== Caenorhabditis elegans ndub-11, NADH dehydrogenase [ubiquinone] 1 beta subcomplex subunit 11, mitochondrial [O44509] ==

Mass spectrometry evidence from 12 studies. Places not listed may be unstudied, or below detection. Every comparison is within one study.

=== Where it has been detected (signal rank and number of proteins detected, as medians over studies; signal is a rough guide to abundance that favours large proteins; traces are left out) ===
whole organism; rank 720 of 5100 (3 studies, 500 to 1700)
intestine; rank 630 of 2200 (1 study)
whole body; rank 1300 of 3100 (2 studies, 690 to 1800)
young adult; rank 770 of 1100 (1 study)
L4 larva; rank 980 of 1700 (1 study)
whole animal; rank 2800 of 4700 (2 studies, 2200 to 3400)

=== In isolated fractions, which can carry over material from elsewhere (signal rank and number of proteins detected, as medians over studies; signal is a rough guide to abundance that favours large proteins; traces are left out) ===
whole animal, polysomes; rank 220 of 2900 (1 study)
whole animal, insoluble fraction; rank 580 of 3900 (1 study)

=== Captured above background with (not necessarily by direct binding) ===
ENDU-2::EGFP pull-down vs control pull-down, in anti-GFP immunoprecipitates from Caenorhabditis elegans animals: quantified only in ENDU-2 IP (n=2)